== mpdu-1 (Mannose-P-dolichol utilization defect 1 protein homolog), Caenorhabditis elegans ==

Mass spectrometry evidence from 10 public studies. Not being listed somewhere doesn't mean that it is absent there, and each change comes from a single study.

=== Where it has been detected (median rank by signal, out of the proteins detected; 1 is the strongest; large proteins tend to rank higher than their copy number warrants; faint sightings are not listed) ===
• intestine	rank 1100 of 2100 (1 study)
• gravid adult	rank 1500 of 3400 (1 study)
• whole animal	rank 2300 of 5500 (2 studies, 1800 to 2700)
• gonad	rank 1600 of 2500 (1 study)
• larva	rank 1900 of 3300 (1 study)
• whole body	rank 2400 of 5100 (5 studies, 480 to 2900)

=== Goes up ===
• day 15 vs day 1 of adulthood, wild type, in whole adult C. elegans worms: 3.4-fold (n=4)

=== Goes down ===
• day 5 vs day 1 of adulthood, wild type, in whole adult C. elegans worms: 3-fold (n=4)
• daf-2(e1370) vs wild type, both at day 15 of adulthood, in whole adult C. elegans worms: 3.2-fold (n=4)

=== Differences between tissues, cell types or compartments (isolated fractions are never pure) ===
• gonad vs intestine, single-worm tissue, in Caenorhabditis elegans: 3-fold lower (n=6)
• gonad vs intestine, tissue pooled from five worms, in Caenorhabditis elegans: 2.4-fold lower (n=4)
• gonad vs intestine, in Caenorhabditis elegans: 5.6-fold lower (n=3)